Title: malM – Maltose operon periplasmic protein in Escherichia coli [P03841]

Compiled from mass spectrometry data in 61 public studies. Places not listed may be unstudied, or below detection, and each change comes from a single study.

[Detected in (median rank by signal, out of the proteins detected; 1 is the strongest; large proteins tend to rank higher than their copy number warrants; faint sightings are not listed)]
• cultured cells (Escherichia coli with Piromyces finnis): #320 of 1600 (1 study)
• adhered cells: #280 of 1000 (1 study)
• cultured cells (Escherichia coli with Escherichia virus T7): #510 of 2700 (1 study)
• cultured cells: #480 of 1800 (51 studies, middle half 360 to 610)
• biofilm: #560 of 2100 (2 studies, 390 to 740)
• cultured cells (Escherichia coli with Escherichia phage hildybeyeler): #920 of 2400 (1 study)

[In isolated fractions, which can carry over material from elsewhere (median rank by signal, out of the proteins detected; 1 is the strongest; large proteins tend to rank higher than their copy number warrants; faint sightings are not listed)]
• cultured cells, outer membrane vesicles: #38 of 210 (1 study)
• cultured cells, insoluble fraction: #330 of 1900 (1 study)
• cultured cells, Tris-soluble fraction: #250 of 830 (1 study)
• cultured cells, membrane vesicles, gradient fraction 8: #440 of 2000 (1 study)
• cultured cells, membrane vesicles: #420 of 1500 (1 study)
• cultured cells, membrane vesicles, gradient fraction 7: #580 of 2000 (1 study)

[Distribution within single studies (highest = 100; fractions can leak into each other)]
• fractions of cultured cells: membrane vesicles, gradient fraction 8 100, membrane vesicles 80, membrane vesicles, gradient fraction 7 72, membrane vesicles, gradient fraction 10 63, down to membrane vesicles, gradient fraction 3 4
• fractions of cultured cells: Tris/Triton X-100-soluble fraction 100, Tris-soluble fraction 88, Tris/SDS-soluble fraction 23

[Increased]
• uropathogenic Escherichia coli CFT073 cells grown in MOPS glucose minimal medium; fur ryhB double deletion vs wild type, anaerobic growth: 1.9-fold (n=3)
• Escherichia coli K-12 MG1655 cells grown in MOPS glucose minimal medium; fur ryhB double deletion vs wild type, anaerobic growth: 1.6-fold (n=3)
• Escherichia coli K-12 MG1655 cells grown in Gutnick minimal medium and nitrogen-starved for 24 h; hfq deletion vs wild type: 1.8-fold (n=3)
• formatotrophic engineered Escherichia coli strains carrying a mevalonate pathway plasmid, grown on formate and glucose; K4M-derived strains (cnFDH) vs K4e parent (psFDH), during mevalonate production: 8.4-fold (n=4)
• engineered formatotrophic Escherichia coli K4 strains carrying the mevalonate pathway plasmid; K4M* strain vs K4e parental strain, during mevalonate production: 5.4-fold (n=4)
• engineered formatotrophic Escherichia coli K4 strains carrying the mevalonate pathway plasmid; evolved K4Me1 vs K4e parental strain, during mevalonate production: 13-fold (n=4)
• engineered formatotrophic Escherichia coli K4 strains carrying the mevalonate pathway plasmid; evolved K4Me2 vs K4e parental strain, during mevalonate production: 8.1-fold (n=4)
• engineered formatotrophic Escherichia coli K4 strains; K4M* strain vs K4e parental strain: quantified only in K4M* (n=3); this study has 2 more such comparisons
• Escherichia coli K-12 MG1655 cells in late stationary phase LB culture; tsp deletion vs wild type: 1.6-fold (n=3)

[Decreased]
• Escherichia coli MG1655 cells grown in LB; dnaKJ deletion vs wild type: 3.2-fold (n=2)
• Escherichia coli MG1655 cells grown in LB; dnaKJ and lon deletion vs wild type: 5.8-fold (n=2)
• Escherichia coli K-12 cells; editing-deficient IleRS vs wild-type IleRS, both with clpB deletion and valine added: 3.7-fold (n=4)
• Escherichia coli K-12 cells; editing-deficient IleRS vs wild-type IleRS, both with clpB deletion and norvaline added: 1.9-fold (n=4)
• Escherichia coli K-12 cells; valine added vs no addition, editing-deficient IleRS with clpB deletion: 5.2-fold (n=4)
• Escherichia coli K-12 cells; norvaline added vs no addition, editing-deficient IleRS with clpB deletion: 3.3-fold (n=4); this study has 2 more such comparisons
• Escherichia coli W3110 Δrha cells carrying a rhamnose-inducible expression vector, grown in LB; periplasmic hGH production (DsbA signal peptide) vs empty vector: 1.7-fold (n=3)
• Escherichia coli W3110 Δrha cells carrying a rhamnose-inducible expression vector, grown in LB; periplasmic hGH production (OmpA signal peptide) vs empty vector: 2.8-fold (n=3)
• Escherichia coli W3110 Δrha cells carrying a rhamnose-inducible expression vector, grown in LB; periplasmic hGH production (PhoA signal peptide) vs empty vector: 2.2-fold (n=3)
• Escherichia coli K12 cells recovered from titanium discs after 24 h; nanopillar surface NW-850-5 vs smooth titanium control surface: 1.8-fold (n=3)
• Escherichia coli K-12 cells growing in LB; 90 min outgrowth vs stationary phase (0 min): 1.7-fold (n=2)
• Escherichia coli K-12 MG1655 cells grown in Gutnick minimal medium and nitrogen-starved for 24 h; sdsR deletion vs wild type: 1.8-fold (n=3)
• Escherichia coli K-12 cultures; reduced CM-AMP1 (sub-lethal) vs untreated: 2.1-fold (n=5)
• Escherichia coli ATCC 25922 grown to early stationary phase in Mueller-Hinton broth; nitroxoline-resistant mutant M1 vs wild type: 48-fold (n=4)
• Escherichia coli ATCC 25922 grown to early stationary phase in Mueller-Hinton broth; nitroxoline-resistant mutant M7 vs wild type: 8.2-fold (n=4)
• Escherichia coli K-12 MG1655 cultures; lon E240K suppressor vs rnpA49 parent, both at 30 C: 1.5-fold (n=2)
• Escherichia coli K-12 MG1655 cultures; lon E240K suppressor vs rnpA49 parent, both at 40 C: 1.5-fold (n=2)
• Escherichia coli K-12 MG1655 cultures; 5x rnpA49 amplification vs rnpA49 parent, both at 40 C: 1.4-fold (n=2)
• Escherichia coli ATCC 25922 cultures in LB medium; recA deletion vs wild type, both treated with ciprofloxacin: 1.9-fold (n=6)
• Escherichia coli clinical isolate FI14 cultures in LB medium; recA deletion vs wild type, both treated with ciprofloxacin: 5.7-fold (n=6)
• Escherichia coli BW25113 cells grown anaerobically in LB with nitrate; tusA deletion vs wild type: 2.2-fold (n=3)
• Escherichia coli BW25113 cells grown anaerobically in LB with nitrate; mnmA deletion vs wild type: 2.2-fold (n=3)
• Escherichia coli BW25113 cells grown in M9 minimal medium; glucose plus casamino acids vs glucose only, wild type: quantified only in WT glucose (n=3)
• Escherichia coli cells grown in M9 minimal medium; glucose plus casamino acids vs glucose only, strain LY177: 3.4-fold (n=3)
• Escherichia coli BLR(DE3) cells grown in Luria Bertani broth; stationary phase (22 h) vs exponential phase (3 h): 5.8-fold (n=5)

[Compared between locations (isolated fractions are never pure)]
• Escherichia coli K-12 MG1655 cells grown in LB to early stationary phase; Tris/Triton X-100-soluble fraction vs Tris-soluble fraction: 1.7-fold higher (n=3)
• Escherichia coli K-12 MG1655 cells grown in LB to early stationary phase; Tris/SDS-soluble fraction vs Tris-soluble fraction: 3.9-fold lower (n=3)